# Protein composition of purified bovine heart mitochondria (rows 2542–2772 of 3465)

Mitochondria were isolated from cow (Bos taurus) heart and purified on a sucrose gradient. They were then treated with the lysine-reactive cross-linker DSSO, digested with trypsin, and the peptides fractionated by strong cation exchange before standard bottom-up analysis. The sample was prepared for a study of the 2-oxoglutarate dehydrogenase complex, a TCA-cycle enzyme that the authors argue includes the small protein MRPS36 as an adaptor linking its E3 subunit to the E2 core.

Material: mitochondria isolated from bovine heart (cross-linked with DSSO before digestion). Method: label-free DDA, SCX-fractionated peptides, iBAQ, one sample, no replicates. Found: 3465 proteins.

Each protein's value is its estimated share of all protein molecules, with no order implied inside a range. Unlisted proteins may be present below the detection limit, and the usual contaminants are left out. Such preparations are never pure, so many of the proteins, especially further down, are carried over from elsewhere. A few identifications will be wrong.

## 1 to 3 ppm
* ABHD14B Putative protein-lysine deacylase ABHD14B [A7YY28]
* ABHD4 (Lyso)-N-acylphosphatidylethanolamine lipase [Q5EA59]
* ADCY6 Adenylate cyclase [E1B9K3]
* ALDH16A1 Aldehyde dehydrogenase family 16 member A1 [A6QR56]
* ALG11 ALG11, alpha-1,2-mannosyltransferase [E1B756]
* ALYREF THO complex subunit 4 [Q3T0I4]
* ATL2 Atlastin GTPase 2 [A0A3Q1LP31]
* BSDC1 BSD domain-containing protein 1 [Q3SX22]
* C7H5orf63 Glutaredoxin-like protein [E1BIP6]
* CAPN5 Calpain 5 [F1MQD1]
* CCDC124 Coiled-coil domain-containing protein 124 [Q2TBV6]
* CCDC43 CCDC43 protein [A5PJA4]
* CD276 CD276 molecule [A0A3Q1ND16]
* CKB Creatine kinase B-type [Q5EA61]
* COPS2 COP9 signalosome subunit 2 [G3X736]
* CSRP2 Cysteine and glycine-rich protein 2 [Q32LE9]
* CTCF CCCTC-binding factor [Q08DH9]
* CYBB NADPH oxidase 2 [O46522]
* CYBC1 Cytochrome b-245 chaperone 1 [Q3SZM3]
* DBN1 PDZ and LIM domain protein 7 [A0A3S5ZP47]
* DNAJB5 DnaJ homolog subfamily B member 5 [Q5BIP8]
* DNASE1L1 Deoxyribonuclease-1-like 1 [Q2QDE9]
* EIF2S3 Eukaryotic translation initiation factor 2 subunit 3 [Q2KHU8]
* EIF4G2 Eukaryotic translation initiation factor 4 gamma 2 [Q95L46]
* ENAH WH1 domain-containing protein [A0A3Q1LY87]
* EPS15L1 EPS15L1 protein [A7MB30]
* FAM136A Protein FAM136A [Q2HJI3]
* FAM98A Family with sequence similarity 98 member A [F1N0S9]
* FBLIM1 Filamin-binding LIM protein 1 [Q1JQB5]
* FGL2 Fibroleukin [Q29RY7]
* GOLGA2 Uncharacterized protein [E1BLT0]
* GPAT3 Glycerol-3-phosphate acyltransferase 3 [E1BGF8]
* GPX3 Glutathione peroxidase 3 [P37141]
* GSTM1 Glutathione S-transferase Mu 1 [Q9N0V4]
* GSTO1 Uncharacterized protein [G3MZB0]
* HIP1 Huntingtin interacting protein 1 [F1MWF0]
* HMOX1 Heme oxygenase 1 [Q5E9F2]
* HNRNPL Heterogeneous nuclear ribonucleoprotein L [E1BIB4]
* HOMER3 Homer scaffold protein 3 [F1MW19]
* HSD17B7 Hydroxysteroid 17-beta dehydrogenase 7 [A4FUD2]
* IMPDH2 Inosine-5'-monophosphate dehydrogenase 2 [Q3SWY3]
* ITGB5 Integrin beta-5 [P80747]
* KIF2A Kinesin-like protein KIF2A [Q2NL05]
* LANCL1 Glutathione S-transferase LANCL1 [F1MVX2]
* LOC512486 GB1/RHD3-type G domain-containing protein [A0A3Q1MHZ1]
* LOC781298 START domain-containing protein [A0A3Q1M1J1]
* LYN Tyrosine-protein kinase [F1N261]
* MLF2 Uncharacterized protein [F1MYV8]
* MYH11 Myosin heavy chain 11 [A0A3Q1MG42]
* NCK1 Cytoplasmic protein [Q1LZB2]
* NFKB1 Nuclear factor kappa B subunit 1 [A0A3Q1LGS4]
* NGRN Neugrin [Q2HJC0]
* NPEPPS Aminopeptidase [E1BP91]
* NUP35 Nucleoporin NUP53 [A5PJI3]
* OAS1Y 25A_SYNTH_3 domain-containing protein [F1MV66]
* PDIA5 Protein disulfide-isomerase A5 [Q2KIL5]
* PDLIM7 PDZ and LIM domain protein 7 [Q3SX40]
* PDSS1 Decaprenyl diphosphate synthase subunit 1 [A0A3Q1MLA7]
* PEX16 Peroxisomal membrane protein PEX16 [Q2KII7]
* PGD 6-phosphogluconate dehydrogenase, decarboxylating [A0A3S5ZPM3]
* PHKB Phosphorylase b kinase regulatory subunit [A0A3Q1MEK8]
* PIGK GPI-anchor transamidase [Q3MHZ7]
* PLCB4 1-phosphatidylinositol 4,5-bisphosphate phosphodiesterase beta-4 [Q07722]
* PLIN5 Perilipin-5 [A6QLL0]
* PNN Pinin [P79122]
* PPP2R5D Serine/threonine-protein phosphatase 2A 56 kDa regulatory subunit [F1N1S8]
* PRMT5 Protein arginine N-methyltransferase 5 [A7YW45]
* PSMA1 Proteasome subunit alpha type-1 [Q3T0X5]
* PTGER3 Prostaglandin E2 receptor EP3 subtype [P34979]
* PTPN1 Tyrosine-protein phosphatase non-receptor type [A6QQN2]
* PTPN14 Protein tyrosine phosphatase, non-receptor type 14 [E1BEZ8]
* RAB8B Ras-related protein Rab-8B [Q2HJI8]
* RAE1 mRNA export factor [Q5E9A4]
* RCC1 Regulator of chromosome condensation 1 [A0A3Q1LX10]
* RPS6KB2 Ribosomal protein S6 kinase [A0A3Q1LTK5]
* SCN3B Sodium channel regulatory subunit beta-3 [Q2KI11]
* SCRIB Scribbled planar cell polarity protein [A0A3Q1LUY1]
* SERPINC1 Antithrombin-III [P41361]
* SIRPA Tyrosine-protein phosphatase non-receptor type substrate 1 [O46631]
* SLAIN2 SLAIN motif-containing protein 2 [Q3MHV6]
* SLC25A30 Solute carrier family 25 member 30 [F1N2U7]
* SNX18 Sorting nexin [A4IFN6]
* SNX2 Sorting nexin-2 [Q2TBW7]
* SNX27 Sorting nexin-27 [A5PKA5]
* STX18 STX18 protein [A5PJR7]
* SUGT1 Protein SGT1 homolog [Q2KIK0]
* TBL1XR1 Uncharacterized protein [B7TCI5]
* TCIRG1 V-type proton ATPase subunit a [Q1RMS1]
* TMEM51 TMEM51 protein [A5PKD5]
* TNNT1 Troponin T, slow skeletal muscle [Q8MKH6]
* TPRG1L Tumor protein p63-regulated gene 1-like protein [Q32LJ4]
* TRAPPC13 Trafficking protein particle complex subunit 13 [A7MB76]
* UFSP2 Uncharacterized protein [E1BK69]
* VARS Valyl-tRNA synthetase [E1BLV6]
* VCAN Versican core protein [P81282]
* WDR18 WD repeat-containing protein 18 [Q3SZD4]

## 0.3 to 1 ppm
* A0A3Q1LPG0 Ig-like domain-containing protein
* A0A3Q1MQU9 Uncharacterized protein
* ABCB1 Uncharacterized protein [A0A3Q1MB23]
* ABR Active breakpoint cluster region-related protein [A6QNS3]
* ACOT7 Uncharacterized protein [F6Q5U0]
* ADAMTSL4 ADAMTS like 4 [F1MXR3]
* AGPAT2 1-acyl-sn-glycerol-3-phosphate acyltransferase [F1MZS9]
* AGPS Alkylglycerone-phosphate synthase [E1BPV2]
* ALDH1L2 10-formyltetrahydrofolate dehydrogenase [E1BDG9]
* ANK2 Ankyrin 2 [F1MQL2]
* ANKFY1 Ankyrin repeat and FYVE domain containing 1 [F1MD79]
* APOBEC2 Probable C->U-editing enzyme APOBEC-2 [Q3SYR3]
* ARHGEF2 Rho/Rac guanine nucleotide exchange factor 2 [A0A3Q1LNZ7]
* ATP6V1B2 V-type proton ATPase subunit B, brain isoform [P31408]
* BICD2 BICD cargo adaptor 2 [G3N3P0]
* BNIP1 BCL2 interacting protein 1 [A0A3Q1M736]
* BPGM Bisphosphoglycerate mutase [Q3T014]
* C16H1orf21 Chromosome 1 open reading frame 21 ortholog [A2VDV3]
* CACNA1C Voltage-dependent L-type calcium channel subunit alpha [F1N5T3]
* CALHM5 Calcium homeostasis modulator family member 5 [A0A3Q1MMJ7]
* CAND1 Cullin-associated NEDD8-dissociated protein 1 [A7MBJ5]
* CAPN2 Calpain-2 catalytic subunit [Q27971]
* CASP6 Caspase-6 [Q3T0P5]
* CCSER2 Coiled-coil serine rich protein 2 [A0A3Q1MX85]
* CDC42EP4 CRIB domain-containing protein [A0A3Q1MPX4]
* CDK5 Cyclin-dependent kinase 5 [Q02399]
* CDK6 Cyclin dependent kinase 6 [E1BC36]
* CES2 Carboxylic ester hydrolase [F1MU22]
* COBLL1 Cobl domain-containing protein [F1N290]
* COMMD4 COMM domain-containing protein 4 [Q5E9V6]
* CSTF2 Cleavage stimulation factor subunit 2 [Q8HXM1]
* CUL3 Cullin 3 [A0A3Q1MRG1]
* CYP20A1 Cytochrome P450 20A1 [Q5E980]
* CYP2D14 Cytochrome P450 2D14 [Q01361]
* DAB2 DAB2, clathrin adaptor protein [A0A3Q1LKF9]
* DCAF8 WD_REPEATS_REGION domain-containing protein [F1N3H0]
* DDX28 DDX28 protein [A7YWQ8]
* EDC4 Enhancer of mRNA decapping 4 [E1BJH1]
* EEA1 Early endosome antigen 1 [A0A3Q1ML65]
* EFEMP1 EGF containing fibulin extracellular matrix protein 1 [A0A3Q1N0S5]
* EGFR Receptor protein-tyrosine kinase [F1N7F3]
* EHD3 EH domain containing 3 [F1N6N3]
* EVA1B Eva-1 homolog B [A6QLY9]
* F13B Coagulation factor XIII B chain [Q2TBQ1]
* FAM234A Protein FAM234A [Q2HJE5]
* FARP1 FERM, ARH/RhoGEF and pleckstrin domain protein 1 [F1MFC6]
* FHIT Bis(5'-adenosyl)-triphosphatase [Q1KZG4]
* FILIP1 Filamin A interacting protein 1 [A0A3Q1MJY6]
* FNDC3B Fibronectin type III domain containing 3B [F1MPN0]
* GAA Lysosomal alpha-glucosidase [Q9MYM4]
* GALK1 Galactokinase [A6H768]
* GAS1 Growth arrest specific 1 [G3MXM5]
* GAS6 Growth arrest specific 6 [A0A3Q1MAA6]
* GLO1 Lactoylglutathione lyase [A4FUZ1]
* GOLGA3 Golgin A3 [E1B970]
* GRB2 Growth factor receptor-bound protein 2 [Q3T0F9]
* GTF2I General transcription factor II-I [A7MB80]
* GTPBP1 GTP-binding protein 1 [Q58DC5]
* HNRNPUL1 Heterogeneous nuclear ribonucleoprotein U like 1 [A4FUC2]
* IDH1 Isocitrate dehydrogenase [NADP] cytoplasmic [Q9XSG3]
* IFIT5 Interferon-induced protein with tetratricopeptide repeats 5 [Q17QZ9]
* ILF3 Interleukin enhancer binding factor 3 [A0A3Q1LQQ5]
* INSR Tyrosine-protein kinase receptor [A0A3Q1MJG0]
* ITGB3 Integrin beta [F1MTN1]
* LETMD1 LETM1 domain-containing protein 1 [A3KN46]
* LIMD1 LIM domain-containing protein 1 [G5E5X0]
* LMOD2 LMOD2 protein [A7Z068]
* LSM8 U6 snRNA-associated Sm-like protein LSm8 [Q3ZCE0]
* MARK3 Non-specific serine/threonine protein kinase [A0A3Q1MIZ0]
* MBD1 Methyl-CpG binding domain protein 1 [A0A3Q1MRI0]
* METAP2 Methionine aminopeptidase 2 [Q3ZC89]
* MIA2 Uncharacterized protein [A0A3Q1LTL6]
* MPO MPO protein [A6QPT4]
* MRC1 Mannose receptor C-type 1 [F1MWM8]
* MRM2 Mitochondrial rRNA methyltransferase 2 [F1MLL9]
* MRS2 Magnesium transporter [A6QR45]
* NAT1 Arylamine N-acetyltransferase 1 [Q1JPA6]
* NCLN Nicalin [A0A3Q1NCG7]
* NDRG1 Protein NDRG1 [Q3SYX0]
* NFIX Nuclear factor 1 [W8QEC7]
* NMT1 Glycylpeptide N-tetradecanoyltransferase 1 [P31717]
* NPEPL1 Aminopeptidase-like 1 [Q3SWX3]
* NPLOC4 NPL4 homolog, ubiquitin recognition factor [F1N7U2]
* NSUN3 tRNA (cytosine(34)-C(5))-methyltransferase, mitochondrial [Q0P5D8]
* NUFIP2 Nuclear FMR1 interacting protein 2 [F1MXK2]
* OBSL1 Obscurin like 1 [A0A3Q1M6J4]
* ODR4 Odr-4 GPCR localization factor homolog [F1N582]
* OXNAD1 Oxidoreductase NAD-binding domain-containing protein 1 [Q58DM7]
* p97bcnt2 Bucentaur-2 [A0JBZ9]
* PANK4 Pantothenate kinase 4 [F1MLD0]
* PCDH1 Protocadherin 1 [A0A3Q1M024]
* PCM1 Pericentriolar material 1 [E1BC93]
* PICALM Phosphatidylinositol binding clathrin assembly protein [A0A3Q1N8I6]
* PLEKHO2 Pleckstrin homology domain-containing family O member 2 [Q32LQ1]
* POMGNT2 Protein O-linked-mannose beta-1,4-N-acetylglucosaminyltransferase 2 [Q5NDF2]
* PPA1 Inorganic pyrophosphatase [P37980]
* PPM1F Protein phosphatase, Mg2+/Mn2+ dependent 1F [E1BF95]
* PPP5C Serine/threonine-protein phosphatase [F1N719]
* PTGS1 Prostaglandin G/H synthase 1 [O62664]
* QARS1 Glutamine--tRNA ligase [Q3MHH4]
* RABEP2 Rab GTPase-binding effector protein 2 [A4FUG8]
* RABGAP1 Uncharacterized protein [A0A3Q1MV99]
* RANBP2 E3 SUMO-protein ligase RanBP2 [A0A3Q1LLS4]
* RCC2 RCC2 protein [A6QL85]
* RDH11 Retinol dehydrogenase 11 [E1BM93]
* RFTN1 Uncharacterized protein [F1N1Q3]
* RPA1 Replication protein A subunit [Q0VCV0]
* SART3 Spliceosome associated factor 3, U4/U6 recycling protein [F1N0I9]
* SEMA3C Semaphorin-3C [A7MB70]
* SHC1 SHC-transforming protein 1 [Q0IIE2]
* SLC4A2 Anion exchange protein [F1N4L1]
* SMARCA5 SWI/SNF related, matrix associated, actin dependent regulator of chromatin, subfamily a, member 5 [F1N052]
* SMPDL3A Cyclic GMP-AMP phosphodiesterase SMPDL3A [Q3ZC91]
* SMU1 WD40 repeat-containing protein SMU1 [Q2TBS9]
* SMYD5 SMYD family member 5 [A0A3S5ZPV5]
* SON SON DNA binding protein [A0A3Q1LLI0]
* SRPRA Signal recognition particle receptor subunit alpha [Q3MHE8]
* STK24 Protein kinase domain-containing protein [F1N5S6]
* SVIL Supervillin [O46385]
* SYNCRIP Synaptotagmin binding cytoplasmic RNA interacting protein [A0A3Q1M326]
* SYNPO Synaptopodin [E1BA93]
* TANGO2 Transport and Golgi organization protein 2 homolog [Q29RZ5]
* TBC1D23 TBC1 domain family member 23 [F1MU30]
* TES Testin [Q2YDE9]
* TRMT61B Uncharacterized protein [A0A3Q1MP22]
* TSC22D1 TSC22 domain family protein 1 [Q3MHL6]
* TUBB1 Tubulin beta chain [E1BJK2]
* UBXN7 UBX domain-containing protein 7 [F1MUA8]
* UPF1 UPF1, RNA helicase and ATPase [E1BEK9]
* VPS16 Vacuolar protein sorting-associated protein 16 homolog [Q5E9L7]
* VPS4A Vacuolar protein sorting 4 homolog A (S. cerevisiae) [Q2HJB1]
* VWA1 von Willebrand factor A domain-containing protein 1 [A6QLN9]
* WASF2 Actin-binding protein WASF2 [A2VDK6]
* WDFY1 WD repeat and FYVE domain-containing protein 1 [Q2KIY3]
* ZFPL1 Zinc finger protein-like 1 [Q2YDD3]